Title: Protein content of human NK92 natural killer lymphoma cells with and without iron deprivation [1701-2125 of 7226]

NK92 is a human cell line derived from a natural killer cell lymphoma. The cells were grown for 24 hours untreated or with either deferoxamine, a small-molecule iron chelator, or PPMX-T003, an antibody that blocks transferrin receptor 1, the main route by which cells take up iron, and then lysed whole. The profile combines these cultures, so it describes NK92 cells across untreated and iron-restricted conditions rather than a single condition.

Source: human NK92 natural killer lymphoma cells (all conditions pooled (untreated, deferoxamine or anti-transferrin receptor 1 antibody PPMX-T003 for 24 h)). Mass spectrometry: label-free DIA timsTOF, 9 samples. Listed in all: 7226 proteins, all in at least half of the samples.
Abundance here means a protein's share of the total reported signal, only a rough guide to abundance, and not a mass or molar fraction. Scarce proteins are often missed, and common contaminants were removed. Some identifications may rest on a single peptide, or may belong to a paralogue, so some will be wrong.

gene name	description	amount (%)
FUBP3	Far upstream element-binding protein 3	0.012
TMED9	Transmembrane emp24 domain-containing protein 9	0.012
UBE2C	Ubiquitin-conjugating enzyme E2 C	0.012
DPYSL2	Dihydropyrimidinase-related protein 2	0.012
PRKACA	cAMP-dependent protein kinase catalytic subunit alpha	0.012
DNAJC2	DnaJ homolog subfamily C member 2	0.012
UBL4A	Ubiquitin-like protein 4A	0.012
FDFT1	Squalene synthase	0.012
PGAM5	Serine/threonine-protein phosphatase PGAM5, mitochondrial	0.012
PEDS1-UBE2V1	HCG2044781	0.012
NCLN	BOS complex subunit NCLN	0.012
CTNNBL1	Beta-catenin-like protein 1	0.012
ARMC6	Armadillo repeat-containing protein 6	0.012
POLR2G	DNA-directed RNA polymerase II subunit RPB7	0.012
ERBIN	Erbin	0.012
PRRC1	Protein PRRC1	0.012
RPP30	Ribonuclease P protein subunit p30	0.012
VPS37B	Vacuolar protein sorting-associated protein 37B	0.012
OS9	Protein OS-9	0.012
BID	BH3-interacting domain death agonist	0.012
ALDH1B1	Aldehyde dehydrogenase X, mitochondrial	0.012
AP4S1	AP-4 complex subunit sigma-1	0.012
HINT2	Adenosine 5'-monophosphoramidase HINT2	0.012
DAZAP1	DAZ-associated protein 1	0.012
RBM26	RNA-binding protein 26	0.012
GNAS	Guanine nucleotide-binding protein G(s) subunit alpha isoforms XLas	0.012
PLEK	Pleckstrin	0.012
MAP2K2	Dual specificity mitogen-activated protein kinase kinase 2	0.012
AKAP8L	A-kinase anchor protein 8-like	0.012
ADI1	Acireductone dioxygenase	0.012
SPCS2	Signal peptidase complex subunit 2	0.012
LRRC40	Leucine-rich repeat-containing protein 40	0.012
B4E3P1	Tropomyosin beta chain	0.012
HAGH	Hydroxyacylglutathione hydrolase, mitochondrial	0.012
MARS2	Methionine--tRNA ligase, mitochondrial	0.012
RAD9A	Cell cycle checkpoint control protein RAD9A	0.012
SCP2	Sterol carrier protein 2	0.012
CKS1B	Cyclin-dependent kinases regulatory subunit 1	0.012
PSIP1	PC4 and SFRS1-interacting protein	0.012
SEC23A	Protein transport protein Sec23A	0.012
CHLSN	Protein cholesin	0.012
VPS33A	Vacuolar protein sorting-associated protein 33A	0.012
RBM17	Splicing factor 45	0.012
SLC25A11	Mitochondrial 2-oxoglutarate/malate carrier protein	0.012
ANAPC16	Anaphase-promoting complex subunit 16	0.012
CBL	E3 ubiquitin-protein ligase CBL	0.012
SMC2	Structural maintenance of chromosomes protein 2	0.012
MRPS7	Small ribosomal subunit protein uS7m	0.012
HDLBP	Vigilin	0.012
HBS1L	HBS1-like protein	0.012
K4ENJ5	Beta actin	0.012
NSMCE4A	Non-structural maintenance of chromosomes element 4 homolog A	0.012
TMED2	Transmembrane emp24 domain-containing protein 2	0.012
UQCRB	Cytochrome b-c1 complex subunit 7	0.012
URB1	Nucleolar pre-ribosomal-associated protein 1	0.012
BAG2	BAG family molecular chaperone regulator 2	0.012
DCUN1D1	DCN1-like protein 1	0.012
DOCK8	Dedicator of cytokinesis protein 8	0.012
TUBGCP2	Gamma-tubulin complex component 2	0.012
DBNL	Drebrin-like protein	0.012
ITSN2	Intersectin-2	0.012
IL16	Pro-interleukin-16	0.012
NUP188	Nucleoporin NUP188	0.012
SNRNP40	U5 small nuclear ribonucleoprotein 40 kDa protein	0.012
SUPV3L1	ATP-dependent RNA helicase SUPV3L1, mitochondrial	0.012
SNX3	Sorting nexin-3	0.012
COX7B	Cytochrome c oxidase subunit 7B, mitochondrial	0.012
TLK2	Serine/threonine-protein kinase tousled-like 2	0.012
DECR1	2,4-dienoyl-CoA reductase [(3E)-enoyl-CoA-producing], mitochondrial	0.012
COPS2	COP9 signalosome complex subunit 2	0.012
PTPRE	Receptor-type tyrosine-protein phosphatase epsilon	0.012
UBA6	Ubiquitin-like modifier-activating enzyme 6	0.012
CUL3	Cullin-3	0.012
HVCN1	Voltage-gated hydrogen channel 1	0.012
ARL8B	ADP-ribosylation factor-like protein 8B	0.012
GINS4	DNA replication complex GINS protein SLD5	0.012
MRPS34	Small ribosomal subunit protein mS34	0.012
DNAJA3	DnaJ homolog subfamily A member 3, mitochondrial	0.012
KIF15	Kinesin-like protein KIF15	0.012
BCAT2	Branched-chain-amino-acid aminotransferase, mitochondrial	0.012
COPZ1	Coatomer subunit zeta-1	0.012
NOA1	Nitric oxide-associated protein 1	0.012
RGS14	Regulator of G-protein signaling 14	0.012
BRI3BP	BRI3-binding protein	0.012
C9orf78	Splicing factor C9orf78	0.012
Q9NX34	Nucleophosmin	0.012
PPP1R12A	Protein phosphatase 1 regulatory subunit 12A	0.012
SON	Protein SON	0.012
HEXB	Beta-hexosaminidase	0.012
OCIAD1	OCIA domain-containing protein 1	0.012
PML	Protein PML	0.012
NCBP1	Nuclear cap-binding protein subunit 1	0.012
EIF2B4	Translation initiation factor eIF2B subunit delta	0.012
ARHGAP30	Rho GTPase-activating protein 30	0.012
UGGT1	UDP-glucose:glycoprotein glucosyltransferase 1	0.012
ACTL6A	Actin-like protein 6A	0.012
IL2RB	Interleukin-2 receptor subunit beta	0.012
MRI1	Methylthioribose-1-phosphate isomerase	0.012
OGA	Protein O-GlcNAcase	0.012
SELENOF	Selenoprotein F	0.011
CLPB	Mitochondrial disaggregase	0.011
DYNLRB1	Dynein light chain roadblock-type 1	0.011
MCCC2	Methylcrotonoyl-CoA carboxylase beta chain, mitochondrial	0.011
DNAJB6	DnaJ homolog subfamily B member 6	0.011
WDR77	Methylosome protein WDR77	0.011
LSM4	U6 snRNA-associated Sm-like protein LSm4	0.011
SF3B5	Splicing factor 3B subunit 5	0.011
EXOSC9	Exosome complex component RRP45	0.011
PDCD10	Programmed cell death protein 10	0.011
CHID1	Chitinase domain-containing protein 1	0.011
APOBEC3F	DNA dC->dU-editing enzyme APOBEC-3F	0.011
MTHFD1L	Monofunctional C1-tetrahydrofolate synthase, mitochondrial	0.011
IGF2R	Cation-independent mannose-6-phosphate receptor	0.011
NDUFB6	NADH dehydrogenase [ubiquinone] 1 beta subcomplex subunit 6	0.011
NDUFAB1	Acyl carrier protein, mitochondrial	0.011
TXNDC9	Thioredoxin domain-containing protein 9	0.011
DIS3	Exosome complex exonuclease RRP44	0.011
PPP6R3	Serine/threonine-protein phosphatase 6 regulatory subunit 3	0.011
XPO4	Exportin-4	0.011
SUZ12	Polycomb protein SUZ12	0.011
MZT2A	Mitotic-spindle organizing protein 2A	0.011
TP53RK	EKC/KEOPS complex subunit TP53RK	0.011
HEXIM1	Protein HEXIM1	0.011
C19orf25	UPF0449 protein C19orf25	0.011
ZNF326	DBIRD complex subunit ZNF326	0.011
ALDH16A1	Aldehyde dehydrogenase family 16 member A1	0.011
GTF2F1	General transcription factor IIF subunit 1	0.011
ARF4	ADP-ribosylation factor 4	0.011
RALY	RNA-binding protein Raly	0.011
RNASEH2C	Ribonuclease H2 subunit C	0.011
CXCR4	C-X-C chemokine receptor type 4	0.011
DHX29	ATP-dependent RNA helicase DHX29	0.011
O15302	CaM kinase II isoform	0.011
CDK5	Cyclin-dependent kinase 5	0.011
YTHDF1	YTH domain-containing family protein 1	0.011
B4DVX1	cDNA FLJ56555, highly similar to Wiskott-Aldrich syndrome protein-interacting protein	0.011
CEBPZ	CCAAT/enhancer-binding protein zeta	0.011
HSD17B12	Very-long-chain 3-oxoacyl-CoA reductase	0.011
FBXO22	F-box only protein 22	0.011
KIFC1	Kinesin-like protein KIFC1	0.011
MAP4	Microtubule-associated protein	0.011
PMVK	Phosphomevalonate kinase	0.011
NIT2	Omega-amidase NIT2	0.011
DENND4C	DENN domain-containing protein 4C	0.011
SNX17	Sorting nexin-17	0.011
QTRT2	Queuine tRNA-ribosyltransferase accessory subunit 2	0.011
KIF11	Kinesin-like protein KIF11	0.011
BAZ1B	Tyrosine-protein kinase BAZ1B	0.011
MRPL21	Large ribosomal subunit protein bL21m	0.011
PRKD2	Serine/threonine-protein kinase D2	0.011
UBA3	NEDD8-activating enzyme E1 catalytic subunit	0.011
CLU	Clusterin	0.011
RAD23A	UV excision repair protein RAD23 homolog A	0.011
PMPCA	Mitochondrial-processing peptidase subunit alpha	0.011
GFPT1	Glutamine--fructose-6-phosphate aminotransferase [isomerizing] 1	0.011
SRSF11	Serine and arginine rich splicing factor 11	0.011
AGL	Glycogen debranching enzyme	0.011
POGLUT1	Protein O-glucosyltransferase 1	0.011
MOV10	Helicase MOV-10	0.011
XRCC3	DNA repair protein XRCC3	0.011
AP2M1	AP-2 complex subunit mu	0.011
ACAP2	Arf-GAP with coiled-coil, ANK repeat and PH domain-containing protein 2	0.011
EXOSC7	Exosome complex component RRP42	0.011
NUP43	Nucleoporin Nup43	0.011
ELOA	Elongin-A	0.011
SRSF4	Serine/arginine-rich splicing factor 4	0.011
EWSR1	RNA-binding protein EWS	0.011
KIR3DX1	Putative killer cell immunoglobulin-like receptor-like protein KIR3DX1	0.011
TRAPPC2L	Trafficking protein particle complex subunit 2-like protein	0.011
RPIA	Ribose-5-phosphate isomerase	0.011
PRMT3	Protein arginine N-methyltransferase 3	0.011
SCAF4	SR-related and CTD-associated factor 4	0.011
PDS5B	Sister chromatid cohesion protein PDS5 homolog B	0.011
STAT3	Signal transducer and activator of transcription 3	0.011
BUB1B	Mitotic checkpoint serine/threonine-protein kinase BUB1 beta	0.011
NCAPG2	Condensin-2 complex subunit G2	0.011
SCLY	Selenocysteine lyase	0.011
LIMA1	LIM domain and actin-binding protein 1	0.011
TPRKB	EKC/KEOPS complex subunit TPRKB	0.011
MCCC1	Methylcrotonoyl-CoA carboxylase subunit alpha, mitochondrial	0.011
SLC25A19	Mitochondrial thiamine pyrophosphate carrier	0.011
ERH	Enhancer of rudimentary homolog	0.011
KIF23	Kinesin-like protein KIF23	0.011
NIF3L1	NIF3-like protein 1	0.011
ENOPH1	Enolase-phosphatase E1	0.011
HDDC2	5'-deoxynucleotidase HDDC2	0.011
TNIK	TRAF2 and NCK-interacting protein kinase	0.011
LRWD1	Leucine-rich repeat and WD repeat-containing protein 1	0.011
STX11	Syntaxin-11	0.011
NUP133	Nuclear pore complex protein Nup133	0.011
RCC1	Regulator of chromosome condensation	0.011
PFKL	ATP-dependent 6-phosphofructokinase, liver type	0.011
RAB3GAP1	Rab3 GTPase-activating protein catalytic subunit	0.011
DHCR24	Delta(24)-sterol reductase	0.011
TOE1	Target of EGR1 protein 1	0.011
FPGS	Folylpolyglutamate synthase, mitochondrial	0.011
PTPN7	Tyrosine-protein phosphatase non-receptor type 7	0.011
CCDC86	Coiled-coil domain-containing protein 86	0.011
AGFG1	Arf-GAP domain and FG repeat-containing protein 1	0.011
PRPF6	Pre-mRNA-processing factor 6	0.011
SDHC	Succinate dehydrogenase cytochrome b560 subunit, mitochondrial	0.011
CISD1	CDGSH iron-sulfur domain-containing protein 1	0.011
AP2B1	AP-2 complex subunit beta	0.011
BRK1	Protein BRICK1	0.011
DDX42	ATP-dependent RNA helicase DDX42	0.011
PDPR	Pyruvate dehydrogenase phosphatase regulatory subunit, mitochondrial	0.011
MRPS5	Small ribosomal subunit protein uS5m	0.011
TTF2	Transcription termination factor 2	0.011
BAX	Apoptosis regulator BAX	0.011
VPS13C	Intermembrane lipid transfer protein VPS13C	0.011
TMED7	Transmembrane emp24 domain-containing protein 7	0.011
PSMD4	26S proteasome non-ATPase regulatory subunit 4	0.011
HIRIP3	HIRA-interacting protein 3	0.011
TIPRL	TIP41-like protein	0.011
SLC25A10	Solute carrier family 25 member 10	0.011
FH	Fumarate hydratase, mitochondrial	0.011
MCTS1	Malignant T-cell-amplified sequence 1	0.011
RAB43	Ras-related protein Rab-43	0.011
RRP9	U3 small nucleolar RNA-interacting protein 2	0.01
SERPINA3	Alpha-1-antichymotrypsin	0.01
HSPA4	Heat shock 70 kDa protein 4	0.01
NDUFB10	NADH dehydrogenase [ubiquinone] 1 beta subcomplex subunit 10	0.01
DHX16	Pre-mRNA-splicing factor ATP-dependent RNA helicase DHX16	0.01
PSMB7	Proteasome subunit beta type-7	0.01
ADSL	Adenylosuccinate lyase	0.01
PPIG	Peptidyl-prolyl cis-trans isomerase G	0.01
P3H1	Prolyl 3-hydroxylase 1	0.01
NUP153	Nuclear pore complex protein Nup153	0.01
PCK2	Phosphoenolpyruvate carboxykinase [GTP], mitochondrial	0.01
SNX4	Sorting nexin-4	0.01
VAMP8	Vesicle-associated membrane protein 8	0.01
ELP1	Elongator complex protein 1	0.01
YARS2	Tyrosine--tRNA ligase, mitochondrial	0.01
IPO11	Importin-11	0.01
STAT5A	Signal transducer and activator of transcription 5A	0.01
NOL11	Nucleolar protein 11	0.01
DOHH	Deoxyhypusine hydroxylase	0.01
GNB1	Guanine nucleotide-binding protein G(I)/G(S)/G(T) subunit beta-1	0.01
ZNF598	E3 ubiquitin-protein ligase ZNF598	0.01
DNAJC11	DnaJ homolog subfamily C member 11	0.01
PRPF31	U4/U6 small nuclear ribonucleoprotein Prp31	0.01
GSS	Glutathione synthetase	0.01
CHTOP	Chromatin target of PRMT1 protein	0.01
PAPOLA	Poly(A) polymerase alpha	0.01
CD3E	T-cell surface glycoprotein CD3 epsilon chain	0.01
RIDA	2-iminobutanoate/2-iminopropanoate deaminase	0.01
PELP1	Proline-, glutamic acid- and leucine-rich protein 1	0.01
POLR3A	DNA-directed RNA polymerase III subunit RPC1	0.01
PHF6	PHD finger protein 6	0.01
B4DNA3	Adenylyl cyclase-associated protein	0.01
GSK3A	Glycogen synthase kinase-3 alpha	0.01
MRPS35	Small ribosomal subunit protein mS35	0.01
PARL	Presenilin-associated rhomboid-like protein, mitochondrial	0.01
SMAP	Small acidic protein	0.01
NIFK	MKI67 FHA domain-interacting nucleolar phosphoprotein	0.01
PRDM1	PR domain zinc finger protein 1	0.01
UQCR10	Cytochrome b-c1 complex subunit 9	0.01
IFIH1	Interferon-induced helicase C domain-containing protein 1	0.01
KIF2C	Kinesin-like protein KIF2C	0.01
DNPH1	5-hydroxymethyl-dUMP N-hydrolase	0.01
PFDN1	Prefoldin subunit 1	0.01
POLA2	DNA polymerase alpha subunit B	0.01
OSBP	Oxysterol-binding protein 1	0.01
HIBCH	3-hydroxyisobutyryl-CoA hydrolase, mitochondrial	0.01
B4DMR0	non-specific serine/threonine protein kinase	0.01
CIB1	Calcium and integrin-binding protein 1	0.01
TNFSF14	Tumor necrosis factor ligand superfamily member 14	0.01
HMGN1	Non-histone chromosomal protein HMG-14	0.01
AAGAB	Alpha- and gamma-adaptin-binding protein p34	0.01
CD2AP	CD2-associated protein	0.01
CD2	T-cell surface antigen CD2	0.01
PGRMC2	Membrane-associated progesterone receptor component 2	0.01
MDN1	Midasin	0.01
SLC44A1	Choline transporter-like protein 1	0.01
CRNKL1	Crooked neck-like protein 1	0.01
EXOSC4	Exosome complex component RRP41	0.01
CZIB	CXXC motif containing zinc binding protein	0.01
PAIP1	Polyadenylate-binding protein-interacting protein 1	0.01
RRP1B	Ribosomal RNA processing protein 1 homolog B	0.01
DDX27	Probable ATP-dependent RNA helicase DDX27	0.01
OTUD6B	Deubiquitinase OTUD6B	0.01
HDGFL2	Hepatoma-derived growth factor-related protein 2	0.01
CKAP2L	Cytoskeleton-associated protein 2-like	0.01
DDRGK1	DDRGK domain-containing protein 1	0.01
PPP6C	Serine/threonine-protein phosphatase 6 catalytic subunit	0.01
RHOG	Rho-related GTP-binding protein RhoG	0.01
ECPAS	Ecm29 proteasome adaptor and scaffold	0.01
NUP50	Nuclear pore complex protein Nup50	0.01
PTK2B	Protein-tyrosine kinase 2-beta	0.01
HDGF	Heparin binding growth factor	0.01
SLCO4A1	Solute carrier organic anion transporter family member 4A1	0.01
TRNT1	CCA tRNA nucleotidyltransferase 1, mitochondrial	0.01
CTBP1	C-terminal-binding protein 1	0.01
LGALS3	Galectin	0.01
PPP1R10	Serine/threonine-protein phosphatase 1 regulatory subunit 10	0.01
RBM42	RNA-binding protein 42	0.01
MPHOSPH6	M-phase phosphoprotein 6	0.01
MRPL39	Large ribosomal subunit protein mL39	0.01
USP16	Ubiquitin carboxyl-terminal hydrolase 16	0.01
CHAF1B	Chromatin assembly factor 1 subunit B	0.01
A0A6Q8PFP0	G1/S-specific cyclin-D2	0.01
DDX10	Probable ATP-dependent RNA helicase DDX10	0.01
COPS5	COP9 signalosome complex subunit 5	0.01
ATAD1	Outer mitochondrial transmembrane helix translocase	0.01
NUP54	Nucleoporin p54	0.01
NHP2	H/ACA ribonucleoprotein complex subunit 2	0.01
PSMG1	Proteasome assembly chaperone 1	0.0099
SNRPC	U1 small nuclear ribonucleoprotein C	0.0099
MRPS18B	Small ribosomal subunit protein mS40	0.0099
MPHOSPH10	U3 small nucleolar ribonucleoprotein protein MPP10	0.0099
KTI12	Protein KTI12 homolog	0.0099
SEPHS1	Selenide, water dikinase 1	0.0099
RANBP2	E3 SUMO-protein ligase RanBP2	0.0099
B2R8G6	peptidylprolyl isomerase	0.0099
ABHD10	Palmitoyl-protein thioesterase ABHD10, mitochondrial	0.0099
PTBP3	Polypyrimidine tract-binding protein 3	0.0099
SAFB	Scaffold attachment factor B1	0.0099
TMEM209	Transmembrane protein 209	0.0099
RAP2B	Ras-related protein Rap-2b	0.0099
COPE	Coatomer subunit epsilon	0.0099
TM9SF3	Transmembrane 9 superfamily member 3	0.0099
TERF2IP	Telomeric repeat-binding factor 2-interacting protein 1	0.0099
PIK3CD	Phosphatidylinositol 4,5-bisphosphate 3-kinase catalytic subunit delta isoform	0.0099
ARL6IP5	PRA1 family protein 3	0.0098
KIF4A	Chromosome-associated kinesin KIF4A	0.0098
CDK5RAP3	CDK5 regulatory subunit-associated protein 3	0.0098
ABI3	ABI gene family member 3	0.0098
ARHGAP9	Rho GTPase-activating protein 9	0.0098
EEF1D	Elongation factor 1-delta	0.0098
CYB5R3	NADH-cytochrome b5 reductase 3	0.0098
LETM1	Mitochondrial proton/calcium exchanger protein	0.0098
SLFN11	Schlafen family member 11	0.0098
SH3KBP1	SH3 domain-containing kinase-binding protein 1	0.0098
UTP6	U3 small nucleolar RNA-associated protein 6 homolog	0.0098
WRN	Bifunctional 3'-5' exonuclease/ATP-dependent helicase WRN	0.0098
RPL27A	Large ribosomal subunit protein uL15	0.0098
LDAH	Lipid droplet-associated hydrolase	0.0097
GIGYF2	GRB10-interacting GYF protein 2	0.0097
FRYL	FRY like transcription coactivator	0.0097
C3	Complement C3	0.0097
THOC3	THO complex subunit 3	0.0097
UCHL5	Ubiquitin carboxyl-terminal hydrolase isozyme L5	0.0097
COMTD1	Catechol O-methyltransferase domain-containing protein 1	0.0097
PSMD14	26S proteasome non-ATPase regulatory subunit 14	0.0097
CSNK1A1	Casein kinase 1 alpha 1	0.0097
CHERP	Calcium homeostasis endoplasmic reticulum protein	0.0097
KIF14	Kinesin-like protein KIF14	0.0097
SEC13	Protein SEC13 homolog	0.0097
NDUFAF2	NADH dehydrogenase [ubiquinone] 1 alpha subcomplex assembly factor 2	0.0097
A8KA33	cDNA FLJ76690, highly similar to Homo sapiens neuronal protein isoform a mRNA	0.0097
IMP3	U3 small nucleolar ribonucleoprotein protein IMP3	0.0096
CSRP1	Cysteine and glycine-rich protein 1	0.0096
NUDCD1	NudC domain-containing protein 1	0.0096
RPRD1A	Regulation of nuclear pre-mRNA domain-containing protein 1A	0.0096
DDX56	Probable ATP-dependent RNA helicase DDX56	0.0096
MTO1	5-taurinomethyluridine-[tRNA] synthase subunit MTO1, mitochondrial	0.0096
TIMELESS	Protein timeless homolog	0.0096
UTP4	U3 small nucleolar RNA-associated protein 4 homolog	0.0096
ADNP	Activity-dependent neuroprotector homeobox protein	0.0096
TMEM70	Transmembrane protein 70, mitochondrial	0.0096
FAF2	FAS-associated factor 2	0.0096
SAMD9L	Sterile alpha motif domain-containing protein 9-like	0.0096
PSMB9	Proteasome subunit beta type-9	0.0096
BLOC1S6	Biogenesis of lysosome-related organelles complex 1 subunit 6	0.0096
MTMR2	Phosphatidylinositol-3,5-bisphosphate 3-phosphatase MTMR2	0.0096
DEF6	Differentially expressed in FDCP 6 homolog	0.0096
ORC2	Origin recognition complex subunit 2	0.0095
LTN1	E3 ubiquitin-protein ligase listerin	0.0095
PIN1	Peptidyl-prolyl cis-trans isomerase NIMA-interacting 1	0.0095
CNPY3	Protein canopy homolog 3	0.0095
CPSF2	Cleavage and polyadenylation specificity factor subunit 2	0.0095
ALDH9A1	4-trimethylaminobutyraldehyde dehydrogenase	0.0095
A8K7Z9	cDNA FLJ78530, highly similar to Homo sapiens SHC SH2-domain binding protein 1 (SHCBP1), mRNA	0.0095
ARFGAP1	ADP-ribosylation factor GTPase-activating protein 1	0.0095
TRIM21	E3 ubiquitin-protein ligase TRIM21	0.0095
MIX23	Protein MIX23	0.0095
KEAP1	Kelch-like ECH-associated protein 1	0.0095
LAMTOR2	Ragulator complex protein LAMTOR2	0.0095
UNC13D	Protein unc-13 homolog D	0.0095
XAB2	Pre-mRNA-splicing factor SYF1	0.0095
SRP19	Signal recognition particle 19 kDa protein	0.0095
UTP15	U3 small nucleolar RNA-associated protein 15 homolog	0.0095
VPS25	Vacuolar protein-sorting-associated protein 25	0.0095
SLC25A17	Peroxisomal membrane protein PMP34	0.0094
GLYR1	Cytokine-like nuclear factor N-PAC	0.0094
ARPC5L	Actin-related protein 2/3 complex subunit 5-like protein	0.0094
LOC392781	Small ribosomal subunit protein uS5	0.0094
TMEM14DP/TMEM14B	Transmembrane protein 14DP	0.0094
CDK12	Cyclin-dependent kinase 12	0.0094
DHX38	Pre-mRNA-splicing factor ATP-dependent RNA helicase PRP16	0.0094
ISOC1	Isochorismatase domain-containing protein 1	0.0094
KPNA1	Importin subunit alpha-5	0.0094
MEMO1	Protein MEMO1	0.0094
CNPY2	Protein canopy homolog 2	0.0093
SPC25	Kinetochore protein Spc25	0.0093
CBR1	Carbonyl reductase [NADPH] 1	0.0093
FHOD1	FH1/FH2 domain-containing protein 1	0.0093
PNPLA6	Patatin-like phospholipase domain-containing protein 6	0.0093
PSMG3	Proteasome assembly chaperone 3	0.0093
PRORP	Mitochondrial ribonuclease P catalytic subunit	0.0093
AIP	AH receptor-interacting protein	0.0093
MTM1	Myotubularin	0.0093
CISD2	CDGSH iron-sulfur domain-containing protein 2	0.0093
APEH	Acylamino-acid-releasing enzyme	0.0093
AAK1	AP2 associated kinase 1	0.0093
ECSIT	Evolutionarily conserved signaling intermediate in Toll pathway, mitochondrial	0.0093
MT-ATP8	ATP synthase F(0) complex subunit 8	0.0093
COLGALT1	Procollagen galactosyltransferase 1	0.0093
PWP1	Periodic tryptophan protein 1 homolog	0.0093
FXR1	RNA-binding protein FXR1	0.0092
NEU1	Sialidase-1	0.0092
DDX28	Probable ATP-dependent RNA helicase DDX28	0.0092
S100A10	Protein S100-A10	0.0092
TMED5	Transmembrane emp24 domain-containing protein 5	0.0092
FYB1	FYN-binding protein 1	0.0092
IRF3	Interferon regulatory factor 3	0.0092
SLC2A3	Solute carrier family 2, facilitated glucose transporter member 3	0.0092
PEX16	Peroxisomal membrane protein PEX16	0.0092
INTS11	Integrator complex subunit 11	0.0092
BIN1	Myc box-dependent-interacting protein 1	0.0092
SEC62	Translocation protein SEC62	0.0092
TRMT1	tRNA (guanine(26)-N(2))-dimethyltransferase	0.0092
SMG1	Serine/threonine-protein kinase SMG1	0.0091
GPN1	GPN-loop GTPase 1	0.0091
NDUFA11	NADH dehydrogenase [ubiquinone] 1 alpha subcomplex subunit 11	0.0091